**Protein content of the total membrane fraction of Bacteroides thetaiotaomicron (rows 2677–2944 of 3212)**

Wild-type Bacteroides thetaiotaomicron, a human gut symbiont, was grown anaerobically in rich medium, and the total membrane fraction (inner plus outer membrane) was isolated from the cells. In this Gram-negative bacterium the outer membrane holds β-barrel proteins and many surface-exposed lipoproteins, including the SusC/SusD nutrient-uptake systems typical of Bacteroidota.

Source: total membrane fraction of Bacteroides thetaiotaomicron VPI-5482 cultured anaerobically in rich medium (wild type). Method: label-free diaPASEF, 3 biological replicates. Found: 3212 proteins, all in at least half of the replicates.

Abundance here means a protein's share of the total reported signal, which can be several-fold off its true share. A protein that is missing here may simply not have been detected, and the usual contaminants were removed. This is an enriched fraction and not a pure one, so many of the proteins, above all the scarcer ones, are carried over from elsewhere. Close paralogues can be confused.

2677. BT_4035, HTH cro/C1-type domain-containing protein	13 ppm
2678. BT_3549, Acetylornithine deacetylase	13 ppm
2679. BT_4075, Putative lipolytic enzyme, G-D-S-L family	13 ppm
2680. BT_1259, Choloylglycine hydrolase	13 ppm
2681. BT_0419, Putative pre-16S rRNA nuclease	13 ppm
2682. BT_0188, RNA polymerase ECF-type sigma factor	13 ppm
2683. BT_3667, Transcriptional regulator	13 ppm
2684. greA, Transcription elongation factor GreA	13 ppm
2685. BT_1262, Putative transcriptional regulator	13 ppm
2686. BT_4256, DUF721 domain-containing protein	13 ppm
2687. BT_1390, DUF2867 domain-containing protein	13 ppm
2688. BT_3296, SusD homolog	13 ppm
2689. BT_0255, UPF0033 domain-containing protein	13 ppm
2690. BT_3119, Chloramphenicol acetyltransferase	13 ppm
2691. BT_0392, Lipopolysaccharide biosynthesis RfbU-related protein	13 ppm
2692. BT_3161, SGNH/GDSL hydrolase family protein	13 ppm
2693. BT_3768, Transcriptional regulator	13 ppm
2694. BT_0168, Nucleotidyltransferase family protein	13 ppm
2695. BT_3115, Putative proline dehydrogenase/delta-1-pyrroline-5-carboxylate dehydraogenase	13 ppm
2696. BT_1471, Putative transmembrane protein	13 ppm
2697. lipB, Octanoyltransferase	13 ppm
2698. prmC, Release factor glutamine methyltransferase	13 ppm
2699. BT_0546, FrrB	13 ppm
2700. BT_3582, Transmembrane protein	13 ppm
2701. BT_1596, Delta 4,5-hexuronate-2-O-sulfatase	13 ppm
2702. nadD, Probable nicotinate-nucleotide adenylyltransferase	13 ppm
2703. BT_2574, Two-component system sensor histidine kinase	13 ppm
2704. BT_3748, RNA polymerase ECF-type sigma factor	13 ppm
2705. BT_2907, Glycosyltransferase-like protein	13 ppm
2706. BT_0478, Glycoside transferase family 4	13 ppm
2707. BT_0268, SusC homolog	13 ppm
2708. BT_0381, UDP-galactose 4-epimerase	13 ppm
2709. BT_3494, SusC homolog	13 ppm
2710. BT_0049, Putative glycosyltransferase	13 ppm
2711. BT_0853, Putative methyltransferase	13 ppm
2712. BT_0490, Uncharacterized protein	13 ppm
2713. kdpC, Potassium-transporting ATPase KdpC subunit	13 ppm
2714. BT_2352, Transposase	13 ppm
2715. BT_1178, Glycosyl transferase, group 1	13 ppm
2716. BT_4552, Two-component system sensor histidine kinase	13 ppm
2717. BT_0335, Putative ATPase	13 ppm
2718. BT_3391, Ribonuclease H	13 ppm
2719. BT_4596, Uncharacterized protein	13 ppm
2720. BT_2532, SusD homolog	13 ppm
2721. BT_2451, Putative pyrogenic exotoxin B	13 ppm
2722. BT_2780, DUF418 domain-containing protein	13 ppm
2723. BT_0055, Glycoside transferase family 4	12 ppm
2724. BT_3677, DUF2264 domain-containing protein	12 ppm
2725. BT_0400, Putative tyrosine-protein kinase in capsular polysaccharide biosynthesis region	12 ppm
2726. tilS, tRNA(Ile)-lysidine synthase	12 ppm
2727. BT_0970, D-ribitol-5-phosphate phosphatase	12 ppm
2728. BT_0559, Transcriptional regulator	12 ppm
2729. BT_4406, Putative secreted endoglycosidase	12 ppm
2730. BT_1725, Putative transcriptional regulator	12 ppm
2731. BT_1386, Cyclic nucleotide-binding domain-containing protein	12 ppm
2732. BT_2961, Putative lipase	12 ppm
2733. BT_3289, Dipeptidyl-peptidase	12 ppm
2734. BT_2114, Conserved hypothetical DNA-binding protein	12 ppm
2735. BT_2066, Putative oxidoreductase	12 ppm
2736. BT_0746, Putative zinc protease	12 ppm
2737. BT_0289, TonB-dependent receptor domain protein	12 ppm
2738. BT_1994, Uncharacterized protein	12 ppm
2739. BT_2329, AbiEi antitoxin C-terminal domain-containing protein	12 ppm
2740. BT_3767, Lactaldehyde reductase	12 ppm
2741. BT_2492, RNA polymerase ECF-type sigma factor	12 ppm
2742. BT_4404, SusC homolog	12 ppm
2743. BT_4397, Xylose/H+ symporter	12 ppm
2744. BT_0491, DUF2149 domain-containing protein	12 ppm
2745. BT_4715, Non-specific DNA-binding protein Dps	12 ppm
2746. BT_3005, Uncharacterized protein	12 ppm
2747. thiG, Thiazole synthase	12 ppm
2748. BT_0764, Uncharacterized protein	12 ppm
2749. BT_p548228, DUF5119 domain-containing protein	12 ppm
2750. BT_4458, Pyridoxal kinase	12 ppm
2751. BT_4420, SGL domain-containing protein	12 ppm
2752. ung, Uracil-DNA glycosylase	12 ppm
2753. BT_3327, ATP-dependent DNA helicase recG	12 ppm
2754. BT_2750, LMWPc domain-containing protein	12 ppm
2755. BT_1416, Putative transmembrane protein	12 ppm
2756. BT_3868, Beta-N-acetylhexosaminidase	12 ppm
2757. pdxB, Erythronate-4-phosphate dehydrogenase	12 ppm
2758. cutC, PF03932 family protein CutC	12 ppm
2759. BT_2920, SusC homolog	12 ppm
2760. truB, tRNA pseudouridine synthase B	12 ppm
2761. pncB, Nicotinate phosphoribosyltransferase	12 ppm
2762. BT_0649, Thiamine biosynthesis protein ThiH	12 ppm
2763. BT_2485, Major outer membrane protein OmpA	12 ppm
2764. sucD, Succinate--CoA ligase	12 ppm
2765. BT_2789, Chromate transport protein	12 ppm
2766. BT_0348, Alpha-L-arabinofuranosidase	12 ppm
2767. BT_2774, Putative adenylate cyclase	12 ppm
2768. BT_1266, Putative two-component system sensor protein	12 ppm
2769. BT_4523, Putative type I restriction enzyme EcoR124II protein	11 ppm
2770. BT_2799, Putative PfkB family carbohydrate kinase	11 ppm
2771. BT_0407, Phage holin family protein	11 ppm
2772. BT_3396, RNA polymerase ECF-type sigma factor	11 ppm
2773. BT_0675, N-acetylglucosamine-6-phosphate deacetylase	11 ppm
2774. BT_4483, DUF4130 domain-containing protein	11 ppm
2775. BT_3191, Uncharacterized protein	11 ppm
2776. BT_4082, SusD homolog	11 ppm
2777. BT_0039, Hydrolase	11 ppm
2778. BT_1597, Two-component system sensor histidine kinase	11 ppm
2779. BT_0482, Tyrosine-protein kinase ptk	11 ppm
2780. BT_3496, DUF4973 domain-containing protein	11 ppm
2781. BT_2808, Putative inosine-uridine preferring nucleoside hydrolase	11 ppm
2782. kdpB, Potassium-transporting ATPase ATP-binding subunit	11 ppm
2783. BT_1046, SusC homolog	11 ppm
2784. BT_2475, Putative translation initiation inhibitor	11 ppm
2785. BT_4630, HTH domain-containing protein	11 ppm
2786. BT_3006, Regulator of chromosome condensation, RCC1	11 ppm
2787. BT_0126, Six-hairpin glycosidase	11 ppm
2788. BT_0763, TPR repeat-containing protein	11 ppm
2789. BT_0135, HipA-like kinase domain-containing protein	11 ppm
2790. BT_2385, 23S rRNA (Adenine(2030)-N(6))-methyltransferase RlmJ	11 ppm
2791. fcl, GDP-L-fucose synthase	11 ppm
2792. BT_0861, Putative ABC transporter permease	11 ppm
2793. BT_0119, Thioredoxin	11 ppm
2794. BT_0228, Recombinase	11 ppm
2795. BT_p548211, TraG-like	11 ppm
2796. murC, UDP-N-acetylmuramate--L-alanine ligase	11 ppm
2797. BT_3971, Glutathione peroxidase	11 ppm
2798. BT_1576, Putative Pirin family protein	11 ppm
2799. BT_0382, Capsular polysaccharide biosynthesis protein Cps4K	11 ppm
2800. BT_0204, Protein tyrosine/serine phosphatase	11 ppm
2801. BT_3108, Putative beta-xylosidase	11 ppm
2802. BT_1886, Oxidoreductase, 2-nitropropane dioxygenase family	11 ppm
2803. BT_2551, Phosphate butyryltransferase	11 ppm
2804. BT_1000, Probable ABC transporter permease	11 ppm
2805. BT_1109, Ferritin	11 ppm
2806. BT_1028, SusD homolog	11 ppm
2807. BT_0979, Pectin lyase fold/virulence factor	11 ppm
2808. BT_1041, Integrase	11 ppm
2809. BT_1653, Lipopolysaccharide biosynthesis protein	11 ppm
2810. BT_2530, IPT/TIG domain-containing protein	11 ppm
2811. BT_2631, Glycoside hydrolase family 73	11 ppm
2812. BT_0394, Capsular polysaccharide biosynthesis glycosyltransferase	11 ppm
2813. murB, UDP-N-acetylenolpyruvoylglucosamine reductase	11 ppm
2814. BT_1025, SusC homolog	11 ppm
2815. BT_1413, Putative transcription regulator	11 ppm
2816. BT_2851, Alpha-galactosidase	11 ppm
2817. BT_2228, Uncharacterized protein	11 ppm
2818. hisB, Histidine biosynthesis bifunctional protein HisB	11 ppm
2819. BT_1521, Putative membrane protein	11 ppm
2820. BT_4134, SusD homolog	11 ppm
2821. BT_3117, 2-dehydropantoate 2-reductase	11 ppm
2822. BT_4586, Histidine triad (HIT) protein	11 ppm
2823. BT_4125, Radical SAM core domain-containing protein	11 ppm
2824. BT_1885, Putative ATP-dependent RNA helicase	11 ppm
2825. BT_1431, Putative DNA polymerase III epsilon chain	11 ppm
2826. BT_0211, Leucine-rich repeat protein	11 ppm
2827. dut, Deoxyuridine 5'-triphosphate nucleotidohydrolase	11 ppm
2828. BT_3442, Uncharacterized protein	10 ppm
2829. susA, Neopullulanase SusA	10 ppm
2830. BT_0752, Putative RNA polymerase ECF-type sigma factor	10 ppm
2831. BT_0635, Putative transcriptional regulator	10 ppm
2832. BT_3595, Putative glycoside hydrolase BT_3595	10 ppm
2833. BT_3941, NAGPA domain-containing protein	10 ppm
2834. BT_0346, Ribose 5-phosphate isomerase B	10 ppm
2835. BT_4222, Putative cell filamentation protein Fic-related protein	10 ppm
2836. BT_2330, Putative Toll-Interleukin receptor	10 ppm
2837. BT_2794, Putative multidrug resistance protein	10 ppm
2838. BT_2957, Transcriptional regulator	10 ppm
2839. BT_4142, Putative AraC family transcriptional regulator	10 ppm
2840. BT_0455, Sialidase (Neuraminidase)	10 ppm
2841. BT_3972, Putative NTP pyrophosphohydrolase	10 ppm
2842. BT_2903, Galactose-binding like protein	10 ppm
2843. BT_3059, Quinonprotein alcohol dehydrogenase	10 ppm
2844. BT_1473, [Ribosomal protein S18]-alanine N-acetyltransferase	10 ppm
2845. dinB, DNA polymerase IV	10 ppm
2846. BT_4179, Polysaccharide deacetylase	10 ppm
2847. miaA1, tRNA dimethylallyltransferase 1	10 ppm
2848. BT_2810, Metallophosphoesterase	10 ppm
2849. BT_0512, Transmembrane protein	10 ppm
2850. BT_1049, Putative patatin-like protein	10 ppm
2851. BT_3935, Aminotransferase	10 ppm
2852. BT_4186, DUF4861 domain-containing protein	10 ppm
2853. BT_4089, SusD homolog	10 ppm
2854. BT_4149, Exo-poly-alpha-D-galacturonosidase	10 ppm
2855. BT_1406, Transcriptional regulator, TetR family	10 ppm
2856. BT_0008, GCN5-related N-acetyltransferase	9.9 ppm
2857. BT_2784, Uncharacterized protein	9.9 ppm
2858. BT_1777, Glycoside hydrolase family 95	9.9 ppm
2859. BT_4704, O-succinylbenzoic acid--CoA ligase	9.9 ppm
2860. BT_3688, Putative acetyltransferase	9.9 ppm
2861. BT_2917, DUF4998 domain-containing protein	9.8 ppm
2862. BT_1317, Riboflavin synthase alpha chain	9.8 ppm
2863. gcvT, Aminomethyltransferase	9.8 ppm
2864. BT_2902, DUF5000 domain-containing protein	9.8 ppm
2865. BT_2768, Uncharacterized protein	9.8 ppm
2866. BT_2904, SusD homolog	9.8 ppm
2867. BT_1874, SusD homolog	9.8 ppm
2868. BT_1559, RNA polymerase ECF-type sigma factor	9.8 ppm
2869. BT_3083, Putative ATPase	9.8 ppm
2870. BT_4570, Transmembrane protein	9.8 ppm
2871. BT_1582, Putative methyltransferase	9.8 ppm
2872. BT_4567, Putative two-component system sensor	9.8 ppm
2873. BT_2754, SMI1_KNR4 domain-containing protein	9.8 ppm
2874. BT_2108, SusD homolog	9.7 ppm
2875. BT_3955, Lipoprotein	9.7 ppm
2876. BT_0932, Uncharacterized protein	9.7 ppm
2877. BT_3953, SusD homolog	9.7 ppm
2878. BT_3754, Concanavalin A-like lectin/glucanase	9.7 ppm
2879. BT_1234, Cyclic nucleotide-binding domain-containing protein	9.6 ppm
2880. BT_3546, Glutaminase	9.6 ppm
2881. BT_2328, DUF3800 domain-containing protein	9.5 ppm
2882. BT_1808, Uncharacterized protein	9.5 ppm
2883. BT_2894, SusC homolog	9.5 ppm
2884. BT_2950, Concanavalin A-like lectin/glucanase	9.4 ppm
2885. BT_3654, Beta-galactosidase	9.4 ppm
2886. glaA, Alpha-1,3-galactosidase A	9.4 ppm
2887. BT_3651, DUF3137 domain-containing protein	9.4 ppm
2888. BT_1563, Metal-dependent phosphohydrolase	9.3 ppm
2889. BT_3581, Putative dehydrogenase	9.3 ppm
2890. BT_0812, Putative transcriptional regulator	9.3 ppm
2891. BT_3753, Endo-beta-N-acetylglucosaminidase F2 (Mannosyl-glycoprotein endo-beta-N-acetyl-glucosaminidase F2)	9.3 ppm
2892. BT_p548206, Mobilization protein A-like protein	9.2 ppm
2893. BT_3104, Glug domain-containing protein	9.2 ppm
2894. BT_0300, Cation efflux system (AcrB/AcrD/AcrF family)	9.2 ppm
2895. BT_3925, Nucleoside diphosphate kinase	9.2 ppm
2896. BT_3258, Two-component system response regulator	9.2 ppm
2897. BT_3685, Beta-glucanase	9.2 ppm
2898. BT_2422, FrrB	9.1 ppm
2899. BT_2102, Putative cAMP-binding domain, regulatory protein	9.1 ppm
2900. BT_2693, Glutamate formimidoyltransferase	9.1 ppm
2901. BT_0286, Biopolymer transport protein ExbD/TolR	9.1 ppm
2902. BT_4648, Uncharacterized protein	9.1 ppm
2903. murI, Glutamate racemase	9.1 ppm
2904. BT_1738, Two-component system sensor histidine kinase	9.1 ppm
2905. BT_1626, Beta-galactosidase	9.1 ppm
2906. BT_0383, Putative UDP-N-acetylglucosamine 2-epimerase	9.1 ppm
2907. BT_0818, Two-component system sensor histidine kinase	9 ppm
2908. hisF, Imidazole glycerol phosphate synthase subunit HisF	9 ppm
2909. BT_0968, DUF2723 domain-containing protein	9 ppm
2910. BT_1772, Glycosyltransferase WbsX	8.9 ppm
2911. BT_2751, Neuramindase-like protein	8.9 ppm
2912. rnhB, Ribonuclease HII	8.9 ppm
2913. BT_4461, RNA polymerase ECF-type sigma factor	8.9 ppm
2914. BT_0199, Thioesterase superfamily like protein	8.9 ppm
2915. BT_3014, Putative chitobiase	8.9 ppm
2916. BT_3492, IPT/TIG domain-containing protein	8.9 ppm
2917. trpA, Tryptophan synthase alpha chain	8.9 ppm
2918. BT_4430, Cytochrome c biogenesis protein (CcsA)	8.8 ppm
2919. BT_0951, Uncharacterized protein	8.8 ppm
2920. BT_2058, Putative isoprenyl synthetase	8.8 ppm
2921. BT_0522, Putative capsule-related protein	8.8 ppm
2922. BT_3939, Single-stranded-DNA-specific exonuclease RecJ	8.8 ppm
2923. BT_0458, Beta-mannosidase	8.7 ppm
2924. BT_1657, Integrase	8.7 ppm
2925. BT_2184, RNA polymerase ECF-type sigma factor	8.7 ppm
2926. BT_4180, Acetyl xylan esterase A	8.7 ppm
2927. BT_4260, Deoxycytidylate deaminase	8.7 ppm
2928. BT_1055, Pyruvate formate-lyase activating enzyme	8.7 ppm
2929. BT_3085, Alpha-xylosidase	8.6 ppm
2930. BT_0765, Putative protease	8.6 ppm
2931. BT_0379, UDP-glucose 6-dehydrogenase	8.6 ppm
2932. BT_4200, Putative transcriptional regulator	8.6 ppm
2933. BT_2421, FrrC, osmosensitive K+ channel histidine kinase	8.6 ppm
2934. BT_4637, Putative inorganic phosphate transporter	8.6 ppm
2935. BT_0391, Glycos_transf_1 domain-containing protein	8.5 ppm
2936. argB, Acetylglutamate kinase	8.5 ppm
2937. BT_3671, SusD homolog	8.5 ppm
2938. BT_1257, Helicase-like protein	8.5 ppm
2939. sucC, Succinate--CoA ligase [ADP-forming] subunit beta	8.5 ppm
2940. BT_3084, Lipase, putative	8.4 ppm
2941. BT_1166, Glycoside transferase family 2	8.4 ppm
2942. BT_0198, Putative lipoprotein	8.4 ppm
2943. BT_3624, Lamin tail domain-containing protein	8.3 ppm
2944. BT_1151, DUF1015 domain-containing protein	8.3 ppm